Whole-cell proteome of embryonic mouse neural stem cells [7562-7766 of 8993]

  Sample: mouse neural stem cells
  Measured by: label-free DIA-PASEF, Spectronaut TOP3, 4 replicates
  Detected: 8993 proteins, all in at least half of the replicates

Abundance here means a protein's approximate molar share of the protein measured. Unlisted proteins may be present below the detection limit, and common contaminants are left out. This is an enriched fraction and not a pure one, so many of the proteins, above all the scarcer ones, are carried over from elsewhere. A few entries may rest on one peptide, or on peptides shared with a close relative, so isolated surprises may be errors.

symbol	protein_name	amount (ppm)	seen_in	known_location
Efcab14	EF-hand calcium-binding domain-containing protein 14	7.9	4/4	
Cdc42ep3	Cdc42 effector protein 3	7.9	4/4	endomembrane system and cytoplasm
Syvn1	E3 ubiquitin-protein ligase synoviolin	7.9	4/4	endoplasmic reticulum
Peg10	Retrotransposon-derived protein PEG10	7.9	4/4	extracellular vesicle membrane and cytoplasm
Prkca	Protein kinase C alpha type	7.9	4/4	cytoplasm and cell membrane
Znf639	Zinc finger protein 639	7.9	4/4	nucleus
Capn5	Calpain-5	7.9	4/4	
Cdkn2d	Cyclin-dependent kinase 4 inhibitor D	7.9	4/4	nucleus and cytoplasm
Fam221a	Protein FAM221A	7.9	4/4	
Birc5	Baculoviral IAP repeat-containing protein 5	7.9	4/4	cytoplasm and nucleus
Col1a1	Collagen alpha-1(I) chain	7.9	4/4	secreted and extracellular space
Q3UJC8	Uncharacterized protein C5orf34 homolog	7.9	4/4	
Ap4e1	AP-4 complex subunit epsilon-1	7.9	4/4	Golgi
Slc30a6	Zinc transporter 6	7.9	4/4	Golgi
Pecam1	Platelet endothelial cell adhesion molecule	7.9	4/4	cell membrane and membrane raft
Fkbp11	Peptidyl-prolyl cis-trans isomerase FKBP11	7.9	4/4	membrane
Pitpnm2	Membrane-associated phosphatidylinositol transfer protein 2	7.9	4/4	endomembrane system and cytoplasm
Slitrk2	SLIT and NTRK-like protein 2	7.9	4/4	membrane and cell membrane
Swsap1	ATPase SWSAP1	7.9	4/4	nucleus
Abcc1	Multidrug resistance-associated protein 1	7.9	4/4	cell membrane and basolateral cell membrane
Accs	1-aminocyclopropane-1-carboxylate synthase-like protein 1	7.9	4/4	
Gon7	EKC/KEOPS complex subunit GON7	7.9	4/4	nucleus
Tmem164	Transmembrane protein 164	7.9	4/4	membrane
Edil3	EGF-like repeat and discoidin I-like domain-containing protein 3	7.9	4/4	secreted
Btbd8	BTB/POZ domain-containing protein 8	7.9	4/4	cell projection and axon
Cpq	Carboxypeptidase Q	7.9	4/4	endoplasmic reticulum and Golgi
Zzz3	ZZ-type zinc finger-containing protein 3	7.9	4/4	nucleus
Mterf4	Transcription termination factor 4, mitochondrial	7.9	4/4	mitochondrion
Leprot	Leptin receptor gene-related protein	7.9	4/4	Golgi and endosome membrane
Trak1	Trafficking kinesin-binding protein 1	7.9	4/4	cytoplasm and nucleus
Mcur1	Mitochondrial calcium uniporter regulator 1	7.9	4/4	mitochondrion
Nrxn2	Neurexin-2	7.8	4/4	presynaptic cell membrane
Clu	Clusterin	7.8	4/4	secreted and nucleus
Wnt7b	Protein Wnt-7b	7.8	4/4	secreted and extracellular space
Bgn	Biglycan	7.8	4/4	secreted and extracellular space
Tank	TRAF family member-associated NF-kappa-B activator	7.8	4/4	cytoplasm
Tmem87b	Transmembrane protein 87B	7.8	4/4	Golgi
Ino80	Chromatin-remodeling ATPase INO80	7.8	4/4	cytoplasm and nucleus
Adss1	Adenylosuccinate synthetase isozyme 1	7.8	4/4	cytoplasm and membrane
Tfdp2	Transcription factor Dp-2	7.8	4/4	nucleus
Atox1	Copper transport protein ATOX1	7.8	4/4	
Pde7a	High affinity 3',5'-cyclic-AMP phosphodiesterase 7A	7.8	4/4	cytoplasm and cytosol
Adck1	AarF domain-containing protein kinase 1	7.8	4/4	mitochondrion
Gmcl1	Germ cell-less protein-like 1	7.8	4/4	nucleus
Pwwp2a	PWWP domain-containing protein 2A	7.8	4/4	nucleus
Cdca4	Cell division cycle-associated protein 4	7.8	3/4	nucleus
Acsl1	Long-chain-fatty-acid--CoA ligase 1	7.8	4/4	mitochondrion and peroxisome
Pwwp3b	PWWP domain-containing DNA repair factor 3B	7.8	4/4	
Arl10	ADP-ribosylation factor-like protein 10	7.8	4/4	
Lig4	DNA ligase 4	7.8	4/4	nucleus
Hykk	Hydroxylysine kinase	7.8	4/4	cytoplasm
Hif1a	Hypoxia-inducible factor 1-alpha	7.8	4/4	cytoplasm and nucleus
Dcaf10	DDB1- and CUL4-associated factor 10	7.8	4/4	
Robo3	Roundabout homolog 3	7.8	4/4	membrane
Ugt8	2-hydroxyacylsphingosine 1-beta-galactosyltransferase	7.8	4/4	membrane and endoplasmic reticulum
Hyls1	Centriolar and ciliogenesis-associated protein HYLS1	7.8	4/4	cytoplasm and cell projection
Xylt1	Xylosyltransferase 1	7.8	4/4	Golgi
Pgap4	GPI-N-acetylgalactosamine transferase PGAP4	7.8	4/4	Golgi
Gfap	Glial fibrillary acidic protein	7.8	4/4	cytoplasm
Ptprm	Receptor-type tyrosine-protein phosphatase mu	7.7	4/4	cell membrane
Ptprj	Receptor-type tyrosine-protein phosphatase eta	7.7	4/4	cell membrane and cell projection
Mast4	Microtubule-associated serine/threonine-protein kinase 4	7.7	4/4	cytoplasm
Ca13	Carbonic anhydrase 13	7.7	4/4	
Fbrs	Probable fibrosin-1	7.7	4/4	
Hcfc2	Host cell factor 2	7.7	4/4	cytoplasm and nucleus
Ptpmt1	Phosphatidylglycerophosphatase and protein-tyrosine phosphatase 1	7.7	4/4	mitochondrion
Rbm38	RNA-binding protein 38	7.7	4/4	cytoplasm and cytosol
Col5a1	Collagen alpha-1(V) chain	7.7	4/4	secreted and extracellular space
Cavin1	Caveolae-associated protein 1	7.7	4/4	membrane and caveola
Ofd1	Centriole and centriolar satellite protein OFD1	7.7	4/4	cytoplasm and cytoskeleton
Ctnnal1	Alpha-catulin	7.7	4/4	cytoplasm and cytoskeleton
Tbc1d31	TBC1 domain family member 31	7.7	4/4	cytoplasm and cytoskeleton
Dll3	Delta-like protein 3	7.7	4/4	membrane
Alg13	UDP-N-acetylglucosamine transferase subunit ALG13	7.7	4/4	endoplasmic reticulum
Rc3h2	Roquin-2	7.7	4/4	cytoplasm and p-body
Zmynd11	Zinc finger MYND domain-containing protein 11	7.7	4/4	nucleus and chromosome
Trdmt1	tRNA (cytosine(38)-C(5))-methyltransferase	7.7	4/4	cytoplasm
Satb2	DNA-binding protein SATB2	7.7	4/4	nucleus
Rnf11	RING finger protein 11	7.7	4/4	early endosome and recycling endosome
Limk1	LIM domain kinase 1	7.7	4/4	cytoplasm and nucleus
Zc3h8	Zinc finger CCCH domain-containing protein 8	7.7	4/4	nucleus
Cfap97	Cilia- and flagella-associated protein 97	7.7	4/4	
Itga2b	Integrin alpha-IIb	7.7	4/4	membrane
Lrrc75a	Leucine-rich repeat-containing protein 75A	7.6	4/4	
Polk	DNA polymerase kappa	7.6	4/4	nucleus
Brd1	Bromodomain-containing protein 1	7.6	4/4	nucleus and chromosome
Kbtbd8	Kelch repeat and BTB domain-containing protein 8	7.6	4/4	cytoplasm and cytoskeleton
F11	Coagulation factor XI	7.6	3/4	secreted
Socs6	Suppressor of cytokine signaling 6	7.6	4/4	
Spindoc	Spindlin interactor and repressor of chromatin-binding protein	7.6	4/4	nucleus and chromosome
Det1	DET1 homolog	7.6	4/4	nucleus
Cyld	Ubiquitin carboxyl-terminal hydrolase CYLD	7.6	4/4	cytoplasm and perinuclear region
Etaa1	Ewing's tumor-associated antigen 1 homolog	7.6	3/4	nucleus
Spg11	Spatacsin	7.6	4/4	cytoplasm and cytosol
Slc25a32	Solute carrier family 25 member 32	7.6	3/4	mitochondrion
Zbtb11	Zinc finger and BTB domain-containing protein 11	7.6	4/4	nucleus and nucleolus
Dffb	DNA fragmentation factor subunit beta	7.6	4/4	cytoplasm and nucleus
Znf703	Zinc finger protein 703	7.6	4/4	nucleus and cytoplasm
Mtfr2	Mitochondrial fission regulator 2	7.6	4/4	mitochondrion
Arfgef3	Brefeldin A-inhibited guanine nucleotide-exchange protein 3	7.6	4/4	cytoplasmic vesicle and secretory vesicle
Pot1	Protection of telomeres protein 1	7.6	4/4	nucleus and chromosome
Gstt2	Glutathione S-transferase theta-2	7.6	4/4	cytoplasm and cytosol
Tns3	Tensin-3	7.6	4/4	cell junction and focal adhesion
Ccpg1	Cell cycle progression protein 1	7.6	4/4	cytoplasmic granule membrane
Raet1d	Retinoic acid early-inducible protein 1-delta	7.6	4/4	cell membrane
Nxt2	NTF2-related export protein 2	7.5	4/4	nucleus and cytoplasm
Usp46	Ubiquitin carboxyl-terminal hydrolase 46	7.5	4/4	cytoplasm
Pnpla2	Patatin-like phospholipase domain-containing protein 2	7.5	4/4	lipid droplet and cell membrane
Bcl2l11	Bcl-2-like protein 11	7.5	4/4	membrane and mitochondrion
Rwdd2b	RWD domain-containing protein 2B	7.5	4/4	
Casd1	N-acetylneuraminate (7)9-O-acetyltransferase	7.5	4/4	Golgi
Akna	Microtubule organization protein AKNA	7.5	4/4	cytoplasm and cytoskeleton
Fmo1	Flavin-containing monooxygenase 1	7.5	4/4	endoplasmic reticulum
Tspyl2	Testis-specific Y-encoded-like protein 2	7.5	4/4	nucleus and cytoplasm
Hdac5	Histone deacetylase 5	7.5	4/4	nucleus and cytoplasm
Asxl2	Putative Polycomb group protein ASXL2	7.5	4/4	nucleus
Tmem178a	Transmembrane protein 178A	7.5	4/4	endoplasmic reticulum
Large1	Xylosyl- and glucuronyltransferase LARGE1	7.5	4/4	Golgi
Zfp1	Zinc finger protein 1	7.5	4/4	nucleus
Btd	Biotinidase	7.5	4/4	secreted and extracellular space
Pnrc2	Proline-rich nuclear receptor coactivator 2	7.5	4/4	nucleus and cytoplasm
Mier2	Mesoderm induction early response protein 2	7.5	4/4	nucleus
C2cd2l	Phospholipid transfer protein C2CD2L	7.5	4/4	endoplasmic reticulum and cell membrane
Phf20	PHD finger protein 20	7.5	4/4	nucleus
Apcdd1	Protein APCDD1	7.5	4/4	cell membrane
Shkbp1	SH3KBP1-binding protein 1	7.4	4/4	lysosome
Eif2s3y	Eukaryotic translation initiation factor 2 subunit 3, Y-linked	7.4	4/4	
Plin2	Perilipin-2	7.4	4/4	membrane and lipid droplet
Lrrc8c	Volume-regulated anion channel subunit LRRC8C	7.4	4/4	cell membrane and endoplasmic reticulum
Cep44	Centrosomal protein of 44 kDa	7.4	4/4	cytoplasm and cytoskeleton
Col6a2	Collagen alpha-2(VI) chain	7.4	4/4	secreted and extracellular space
Srrd	SRR1-like protein	7.4	3/4	cytoplasm
Gtdc1	tRNA-queuosine alpha-mannosyltransferase	7.4	4/4	cytoplasm and nucleus
Tet2	Methylcytosine dioxygenase TET2	7.4	4/4	nucleus and chromosome
Cacng7	Voltage-dependent calcium channel gamma-7 subunit	7.4	4/4	cell membrane
Itgb3bp	Centromere protein R	7.4	4/4	nucleus and chromosome
Zfand5	AN1-type zinc finger protein 5	7.4	4/4	cytoplasm
Bicral	BRD4-interacting chromatin-remodeling complex-associated protein-like	7.4	4/4	
Dll1	Delta-like protein 1	7.4	4/4	apical cell membrane and cell junction
Rnf145	RING finger protein 145	7.4	4/4	endoplasmic reticulum
Rad18	E3 ubiquitin-protein ligase RAD18	7.4	4/4	nucleus and cytoplasm
Alox12	Polyunsaturated fatty acid lipoxygenase ALOX12	7.4	3/4	cytoplasm and cytosol
Adgre5	Adhesion G protein-coupled receptor E5	7.4	4/4	cell membrane and secreted
Dbndd1	Dysbindin domain-containing protein 1	7.4	4/4	
Taf1a	TATA box-binding protein-associated factor RNA polymerase I subunit A	7.4	4/4	nucleus and nucleolus
Rnft2	RING finger and transmembrane domain-containing protein 2	7.3	4/4	membrane
Rassf7	Ras association domain-containing protein 7	7.3	4/4	cytoplasm and cytoskeleton
Zdhhc6	Palmitoyltransferase ZDHHC6	7.3	4/4	endoplasmic reticulum
Tor3a	Torsin-3A	7.3	4/4	cytoplasm and endoplasmic reticulum
Rab11fip1	Rab11 family-interacting protein 1	7.3	4/4	recycling endosome and cytoplasmic vesicle
Akap5	A-kinase anchor protein 5	7.3	4/4	postsynaptic recycling endosome membrane and cell projection
Epc1	Enhancer of polycomb homolog 1	7.3	4/4	nucleus and cytoplasm
Nr2c2ap	Nuclear receptor 2C2-associated protein	7.3	4/4	nucleus
Ednrb	Endothelin receptor type B	7.3	4/4	cell membrane
Edem2	ER degradation-enhancing alpha-mannosidase-like protein 2	7.3	4/4	endoplasmic reticulum
Stk17b	Serine/threonine-protein kinase 17B	7.3	4/4	nucleus and cell membrane
Decr2	Peroxisomal 2,4-dienoyl-CoA reductase [(3E)-enoyl-CoA-producing]	7.3	4/4	peroxisome
Tfb2m	Dimethyladenosine transferase 2, mitochondrial	7.3	4/4	mitochondrion
Hexim2	Protein HEXIM2	7.3	4/4	nucleus
Pid1	PTB-containing, cubilin and LRP1-interacting protein	7.3	4/4	cytoplasm
Foxred2	FAD-dependent oxidoreductase domain-containing protein 2	7.3	4/4	endoplasmic reticulum
Zswim5	Zinc finger SWIM domain-containing protein 5	7.3	4/4	
Lrrc8d	Volume-regulated anion channel subunit LRRC8D	7.3	4/4	cell membrane and endoplasmic reticulum
Ipmk	Inositol polyphosphate multikinase	7.3	4/4	nucleus
Cttnbp2	Cortactin-binding protein 2	7.3	4/4	cytoplasm and cell cortex
Tceal5	Transcription elongation factor A protein-like 5	7.3	4/4	nucleus
Spty2d1	Protein SPT2 homolog	7.3	4/4	nucleus and nucleolus
Mblac1	Metallo-beta-lactamase domain-containing protein 1	7.3	4/4	cytoplasm and cytosol
Katnbl1	KATNB1-like protein 1	7.2	4/4	nucleus and cytoplasm
P4htm	Transmembrane prolyl 4-hydroxylase	7.2	4/4	endoplasmic reticulum
Rilpl2	RILP-like protein 2	7.2	4/4	cytoplasm and cytosol
Fbxo38	F-box only protein 38	7.2	4/4	cytoplasm and cytosol
Coa5	Cytochrome c oxidase assembly factor 5	7.2	4/4	
Cdyl2	Chromodomain Y-like protein 2	7.2	4/4	nucleus
Znf329	Zinc finger protein 329	7.2	4/4	nucleus
Nat9	Alpha/beta-tubulin-N-acetyltransferase 9	7.2	4/4	
Kctd6	BTB/POZ domain-containing protein KCTD6	7.2	4/4	cytoplasm and myofibril
Zbtb24	Zinc finger and BTB domain-containing protein 24	7.2	4/4	nucleus
Arhgap25	Rho GTPase-activating protein 25	7.2	4/4	
Ctbs	Di-N-acetylchitobiase	7.2	3/4	lysosome
Rusc1	AP-4 complex accessory subunit RUSC1	7.2	4/4	cytoplasm and nucleus
Dnmbp	Dynamin-binding protein	7.2	4/4	cytoplasm and Golgi
Myo1e	Unconventional myosin-Ie	7.2	4/4	cytoplasm and cell junction
Cxcr4	C-X-C chemokine receptor type 4	7.2	4/4	cell membrane and cell junction
Nlgn2	Neuroligin-2	7.2	4/4	cell membrane and postsynaptic cell membrane
Camta1	Calmodulin-binding transcription activator 1	7.2	4/4	nucleus and cytoplasm
Saraf	Store-operated calcium entry-associated regulatory factor	7.2	4/4	endoplasmic reticulum
Zmym5	Zinc finger MYM-type protein 5	7.2	4/4	nucleus
Tmem201	Transmembrane protein 201	7.2	4/4	nucleus
Ghdc	GH3 domain-containing protein	7.2	4/4	endoplasmic reticulum and nucleus
Dzip1l	Cilium assembly protein DZIP1L	7.1	3/4	cytoplasm and cytoskeleton
Mastl	Serine/threonine-protein kinase greatwall	7.1	4/4	cytoplasm and cytoskeleton
P4ha2	Prolyl 4-hydroxylase subunit alpha-2	7.1	4/4	endoplasmic reticulum
Il17rd	Interleukin-17 receptor D	7.1	4/4	Golgi and cell membrane
Hagh	Hydroxyacylglutathione hydrolase, mitochondrial	7.1	4/4	mitochondrion and cytoplasm
Cdc7	Cell division cycle 7-related protein kinase	7.1	4/4	nucleus
Tmem63b	Mechanosensitive cation channel TMEM63B	7.1	4/4	cell membrane and endoplasmic reticulum
Arl4c	ADP-ribosylation factor-like protein 4C	7.1	4/4	cell projection and filopodium
Cinp	Cyclin-dependent kinase 2-interacting protein	7.1	4/4	nucleus
Zcchc14	Zinc finger CCHC domain-containing protein 14	7.1	4/4	
Wwp1	NEDD4-like E3 ubiquitin-protein ligase WWP1	7.1	4/4	cytoplasm and cell membrane
Tpd52l1	Tumor protein D53	7.1	4/4	
Slc25a38	Mitochondrial glycine transporter	7.1	4/4	mitochondrion
Fancl	E3 ubiquitin-protein ligase FANCL	7.1	4/4	cytoplasm and nucleus
Gab2	GRB2-associated-binding protein 2	7.1	4/4	cytoplasm and cell membrane